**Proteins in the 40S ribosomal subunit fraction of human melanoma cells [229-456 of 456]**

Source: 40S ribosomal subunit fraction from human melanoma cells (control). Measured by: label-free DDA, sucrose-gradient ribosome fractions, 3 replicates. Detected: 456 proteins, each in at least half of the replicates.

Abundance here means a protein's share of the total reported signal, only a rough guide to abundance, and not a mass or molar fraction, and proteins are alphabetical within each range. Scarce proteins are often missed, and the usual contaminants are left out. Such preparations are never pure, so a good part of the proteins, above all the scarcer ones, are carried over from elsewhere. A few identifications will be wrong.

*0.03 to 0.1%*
  ABCE1 – ATP-binding cassette sub-family E member 1
  AIMP1 – Aminoacyl tRNA synthase complex-interacting multifunctional protein 1
  ALDOA – Fructose-bisphosphate aldolase A
  APMAP – Adipocyte plasma membrane-associated protein
  ASPH – Aspartyl/asparaginyl beta-hydroxylase
  ATP1B3 – Sodium/potassium-transporting ATPase subunit beta-3
  ATP2A2 – Sarcoplasmic/endoplasmic reticulum calcium ATPase 2
  ATP5MG – ATP synthase F(0) complex subunit g, mitochondrial
  ATP6AP1 – V-type proton ATPase subunit S1
  ATP6V1A – V-type proton ATPase catalytic subunit A
  ATP6V1B2 – V-type proton ATPase subunit B, brain isoform
  BTBD2/BTBD1 – BTB/POZ domain-containing protein 2
  BYSL – Bystin
  CCT2 – T-complex protein 1 subunit beta
  CCT3 – T-complex protein 1 subunit gamma
  CCT5 – T-complex protein 1 subunit epsilon
  CCT7 – T-complex protein 1 subunit eta
  CCT8 – T-complex protein 1 subunit theta
  CD109 – CD109 antigen
  CEP131 – Centrosomal protein of 131 kDa
  CEP170 – Centrosomal protein of 170 kDa
  COL13A1 – Collagen alpha-1(XIII) chain
  CSE1L – Exportin-2
  CYB5R3 – NADH-cytochrome b5 reductase 3
  DERA – Deoxyribose-phosphate aldolase
  DHX29 – ATP-dependent RNA helicase DHX29
  DHX30 – ATP-dependent RNA helicase DHX30
  DHX9 – ATP-dependent RNA helicase A
  EEF1E1 – Eukaryotic translation elongation factor 1 epsilon-1
  EIF2S2 – Eukaryotic translation initiation factor 2 subunit 2
  EIF3K – Eukaryotic translation initiation factor 3 subunit K
  EIF3M – Eukaryotic translation initiation factor 3 subunit M
  EIF4A3 – Eukaryotic initiation factor 4A-III
  ELAVL1 – ELAV-like protein 1
  EPHA2 – Ephrin type-A receptor 2
  EXOSC10 – Exosome complex component 10
  EXOSC2 – Exosome complex component RRP4
  EXOSC3 – Exosome complex component RRP40
  EXOSC8 – Exosome complex component RRP43
  FAF2 – FAS-associated factor 2
  FLOT1 – Flotillin-1
  GLG1 – Golgi apparatus protein 1
  GPRC5A – Retinoic acid-induced protein 3
  GTPBP10 – GTP-binding protein 10
  HDLBP – Vigilin
  HLA-C – HLA class I histocompatibility antigen, C alpha chain
  HM13 – Signal peptide peptidase
  HNRNPC – Heterogeneous nuclear ribonucleoproteins C1/C2
  HNRNPK – Heterogeneous nuclear ribonucleoprotein K
  HSP90AB1/HSP90AB3P – Heat shock protein HSP 90-beta
  HSPA1B/HSPA1A – Heat shock 70 kDa protein 1B
  IARS1 – Isoleucine--tRNA ligase, cytoplasmic
  IGF2BP2 – Insulin-like growth factor 2 mRNA-binding protein 2
  IKBIP – Inhibitor of nuclear factor kappa-B kinase-interacting protein
  LAMTOR1 – Ragulator complex protein LAMTOR1
  LARP1 – La-related protein 1
  LDHA – L-lactate dehydrogenase A chain
  LRRC59 – Leucine-rich repeat-containing protein 59
  LSG1 – Large subunit GTPase 1 homolog
  LTV1 – Protein LTV1 homolog
  MAGT1 – Dolichyl-diphosphooligosaccharide--protein glycosyltransferase subunit MAGT1
  MAP7D1 – MAP7 domain-containing protein 1
  MARS1 – Methionine--tRNA ligase, cytoplasmic
  MLEC – Malectin
  MRPL11 – Large ribosomal subunit protein uL11m
  MRPL15 – Large ribosomal subunit protein uL15m
  MRPL18 – Large ribosomal subunit protein uL18m
  MRPL2 – Large ribosomal subunit protein uL2m
  MRPL22 – Large ribosomal subunit protein uL22m
  MRPL23 – Large ribosomal subunit protein uL23m
  MRPL43 – Large ribosomal subunit protein mL43
  MRPL46 – Large ribosomal subunit protein mL46
  MRPL47 – Large ribosomal subunit protein uL29m
  MRPL48 – Large ribosomal subunit protein mL48
  MRPL49 – Large ribosomal subunit protein mL49
  MRPL50 – Large ribosomal subunit protein mL50
  MRPS2 – Small ribosomal subunit protein uS2m
  MRPS27 – Small ribosomal subunit protein mS27
  MRPS5 – Small ribosomal subunit protein uS5m
  MTDH – Protein LYRIC
  MYH9 – Myosin-9
  NCLN – BOS complex subunit NCLN
  NDUFV1 – NADH dehydrogenase [ubiquinone] flavoprotein 1, mitochondrial
  NOB1 – RNA-binding protein NOB1
  NSF – Vesicle-fusing ATPase
  NSUN4 – 5-cytosine rRNA methyltransferase NSUN4
  NT5E – 5'-nucleotidase
  P4HB – Protein disulfide-isomerase
  PABPC4 – Polyadenylate-binding protein 4
  PDCD6IP – Programmed cell death 6-interacting protein
  PLEC – Plectin
  PLIN3 – Perilipin-3
  PNO1 – RNA-binding protein PNO1
  PSMB9 – Proteasome subunit beta type-9
  PSMC3 – 26S proteasome regulatory subunit 6A
  PSMD4 – 26S proteasome non-ATPase regulatory subunit 4
  QARS1 – Glutamine--tRNA ligase
  RAB2A/RAB2B – Ras-related protein Rab-2A
  RAB5C – Ras-related protein Rab-5C
  RAN – GTP-binding nuclear protein Ran
  RBM4/RBM4B – RNA-binding protein 4
  RFC2 – Replication factor C subunit 2
  RPL13 – Large ribosomal subunit protein eL13
  RPL21 – Large ribosomal subunit protein eL21
  RPL24 – Large ribosomal subunit protein eL24
  RPL27 – Large ribosomal subunit protein eL27
  RPL34 – Large ribosomal subunit protein eL34
  RPL6 – Large ribosomal subunit protein eL6
  RPL7A – Large ribosomal subunit protein eL8
  RPS15 – Small ribosomal subunit protein uS19
  RPS17 – Small ribosomal subunit protein eS17
  RPS24 – Small ribosomal subunit protein eS24
  RUVBL1 – RuvB-like 1
  SEC61B – Protein transport protein Sec61 subunit beta
  SLC25A6 – ADP/ATP translocase 3
  SPATS2L – SPATS2-like protein
  SSR4 – Translocon-associated protein subunit delta
  STAU1 – Double-stranded RNA-binding protein Staufen homolog 1
  TCP1 – T-complex protein 1 subunit alpha
  TMUB1 – Transmembrane and ubiquitin-like domain-containing protein 1
  TOP1 – DNA topoisomerase 1
  TPI1 – Triosephosphate isomerase
  TUBG1/TUBG2 – Tubulin gamma-1 chain
  UBR5 – E3 ubiquitin-protein ligase UBR5
  VAMP3/VAMP2 – Vesicle-associated membrane protein 3
  VAPB – Vesicle-associated membrane protein-associated protein B/C
  YWHAE – 14-3-3 protein epsilon
  ZC3HAV1 – Zinc finger CCCH-type antiviral protein 1

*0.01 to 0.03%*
  AGRN – Agrin
  ANXA2/ANXA2P2 – Annexin A2
  ANXA5 – Annexin A5
  ARCN1 – Coatomer subunit delta
  ATP2B4/ATP2B3 – Plasma membrane calcium-transporting ATPase 4
  AXL – Tyrosine-protein kinase receptor UFO
  CCT4 – T-complex protein 1 subunit delta
  CCT6A – T-complex protein 1 subunit zeta
  CDH13 – Cadherin-13
  CHCHD3 – MICOS complex subunit MIC19
  CLIC1 – Chloride intracellular channel protein 1
  CTNNA1 – Catenin alpha-1
  CTNNB1 – Catenin beta-1
  DDX17 – Probable ATP-dependent RNA helicase DDX17
  DDX20 – Probable ATP-dependent RNA helicase DDX20
  DNAJC13 – DnaJ homolog subfamily C member 13
  DYNC1H1 – Cytoplasmic dynein 1 heavy chain 1
  DYNC1I2 – Cytoplasmic dynein 1 intermediate chain 2
  EIF2B5 – Translation initiation factor eIF2B subunit epsilon
  EIF4A1 – Eukaryotic initiation factor 4A-I
  ERAL1 – GTPase Era, mitochondrial
  EXOSC6 – Exosome complex component MTR3
  EXOSC9 – Exosome complex component RRP45
  FAM3C – Protein FAM3C
  FLNA – Filamin-A
  FRYL – Protein furry homolog-like
  GCN1 – Stalled ribosome sensor GCN1
  GEMIN4 – Gem-associated protein 4
  GNA11 – Guanine nucleotide-binding protein subunit alpha-11
  GPX8 – Probable glutathione peroxidase 8
  GYG1 – Glycogenin-1
  HNRNPH1 – Heterogeneous nuclear ribonucleoprotein H
  HNRNPUL2 – Heterogeneous nuclear ribonucleoprotein U-like protein 2
  HSPA9 – Stress-70 protein, mitochondrial
  IFITM3 – Interferon-induced transmembrane protein 3
  IGF2R – Cation-independent mannose-6-phosphate receptor
  ITPR3 – Inositol 1,4,5-trisphosphate-gated calcium channel ITPR3
  ITPRID2 – Protein ITPRID2
  KPNB1 – Importin subunit beta-1
  LAMC1 – Laminin subunit gamma-1
  LMNA – Prelamin-A/C
  LRP1 – Prolow-density lipoprotein receptor-related protein 1
  MAP4 – Microtubule-associated protein 4
  MDH2 – Malate dehydrogenase, mitochondrial
  MRPL16 – Large ribosomal subunit protein uL16m
  MRPL53 – Large ribosomal subunit protein mL53
  MTERF4 – Transcription termination factor 4, mitochondrial
  NAP1L1 – Nucleosome assembly protein 1-like 1
  NCSTN – Nicastrin
  NEMF – Ribosome quality control complex subunit NEMF
  NMD3 – 60S ribosomal export protein NMD3
  NPC1 – NPC intracellular cholesterol transporter 1
  PARP4 – Protein mono-ADP-ribosyltransferase PARP4
  PCBP1 – Poly(rC)-binding protein 1
  PDIA3 – Protein disulfide-isomerase A3
  PKM – Pyruvate kinase PKM
  PLOD3 – Multifunctional procollagen lysine hydroxylase and glycosyltransferase LH3
  PPP2R1A – Serine/threonine-protein phosphatase 2A 65 kDa regulatory subunit A alpha isoform
  PRKAR1A – cAMP-dependent protein kinase type I-alpha regulatory subunit
  PRKAR2A – cAMP-dependent protein kinase type II-alpha regulatory subunit
  PRKRA – Interferon-inducible double-stranded RNA-dependent protein kinase activator A
  PRNP – Major prion protein
  PRRC2C – Protein PRRC2C
  PTCD3 – Small ribosomal subunit protein mS39
  RFC1 – Replication factor C subunit 1
  RFC3 – Replication factor C subunit 3
  RIOK2 – Serine/threonine-protein kinase RIO2
  RRAS2 – Ras-related protein R-Ras2
  SCFD1 – Sec1 family domain-containing protein 1
  SLC16A3 – Monocarboxylate transporter 4
  SLC3A2 – Amino acid transporter heavy chain SLC3A2
  SMC4 – Structural maintenance of chromosomes protein 4
  SND1 – Staphylococcal nuclease domain-containing protein 1
  SPATS2 – Spermatogenesis-associated serine-rich protein 2
  SRP68 – Signal recognition particle subunit SRP68
  STRAP – Serine-threonine kinase receptor-associated protein
  TBL2 – Transducin beta-like protein 2
  TRUB2 – Pseudouridylate synthase TRUB2, mitochondrial
  TUBGCP3 – Gamma-tubulin complex component 3
  UFL1 – E3 UFM1-protein ligase 1
  YBX3 – Y-box-binding protein 3
  YWHAG – 14-3-3 protein gamma
  YWHAQ – 14-3-3 protein theta
  ZNF622 – Cytoplasmic 60S subunit biogenesis factor ZNF622

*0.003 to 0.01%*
  ACTN4 – Alpha-actinin-4
  ACTR2 – Actin-related protein 2
  BAG6 – Large proline-rich protein BAG6
  CDC5L – Cell division cycle 5-like protein
  DDX41 – Probable ATP-dependent RNA helicase DDX41
  EEF1G – Elongation factor 1-gamma
  FMNL3 – Formin-like protein 3
  GET4 – Golgi to ER traffic protein 4 homolog
  GOT2 – Aspartate aminotransferase, mitochondrial
  HSP90B1 – Endoplasmin
  JUP – Junction plakoglobin
  LNPK – Endoplasmic reticulum junction formation protein lunapark
  NRP1 – Neuropilin-1
  PLOD2 – Procollagen-lysine,2-oxoglutarate 5-dioxygenase 2
  SRSF5 – Serine/arginine-rich splicing factor 5

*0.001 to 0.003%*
  DSP – Desmoplakin